# Homo sapiens RUBCNL (Protein associated with UVRAG as autophagy enhancer)

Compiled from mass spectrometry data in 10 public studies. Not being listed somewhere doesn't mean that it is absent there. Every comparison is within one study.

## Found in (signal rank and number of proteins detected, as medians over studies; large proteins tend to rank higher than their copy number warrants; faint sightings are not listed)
- pancreatic cancer cells; no. 3000 of 6300 (1 study)
- THP-1 cells; no. 3100 of 5900 (1 study)
- Ramos cells; no. 3800 of 6600 (1 study)
- NT2-D1 cells; no. 3400 of 5000 (1 study)
- LPS141 cells; no. 4500 of 6600 (1 study)
- OCI-Ly1 cells; no. 5100 of 7900 (1 study)

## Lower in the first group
- EBV infection (2 days) vs uninfected, in primary B cells isolated from human peripheral blood and cultured: 1.9x (n=3)
- EBV infection (4 days) vs uninfected, in primary B cells isolated from human peripheral blood and cultured: 2.1x (n=3)
- EBV infection (7 days) vs uninfected, in primary B cells isolated from human peripheral blood and cultured: 2.4x (n=3)
- EBV infection (14 days) vs uninfected, in primary B cells isolated from human peripheral blood and cultured: 3.1x (n=3)
- EBV infection (28 days) vs uninfected, in primary B cells isolated from human peripheral blood and cultured: 5.6x (n=3)

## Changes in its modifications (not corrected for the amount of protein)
- S190 phosphorylation (Q9H714): 30 min anti-IgM stimulation vs unstimulated, both with DMSO solvent, in human BL-2 Burkitt lymphoma cells: 4x higher (n=2)
- S192 phosphorylation (Q9H714): 30 min anti-IgM stimulation vs unstimulated, both with DMSO solvent, in human BL-2 Burkitt lymphoma cells: 1.9x higher (n=2)
- S23 phosphorylation (Q9H714): additional 10% serum (10 min) vs untreated, in human SU-DHL-4 cells: 6.2x higher (n=4)
- S329 phosphorylation (Q9H714): 30 min anti-IgM stimulation vs unstimulated, both with DMSO solvent, in human BL-2 Burkitt lymphoma cells: 2.3x higher (n=2)
- T187 phosphorylation (Q9H714): 30 min anti-IgM stimulation vs unstimulated, both with DMSO solvent, in human BL-2 Burkitt lymphoma cells: 3.1x higher (n=2)
- Y274 phosphotyrosine (Q9H714): pirtobrutinib vs DMSO in wild-type BTK cells, in human TMD8 lymphoma cells expressing BTK: 2.2x higher (n=2)
- Y274 phosphotyrosine (Q9H714): pirtobrutinib vs DMSO in BTK L528W cells, in human TMD8 lymphoma cells expressing BTK: 1.8x higher (n=3)
- Y332 phosphorylation (Q9H714): 30 min anti-IgM stimulation vs unstimulated, both with DMSO solvent, in human BL-2 Burkitt lymphoma cells: 1.5x higher (n=2)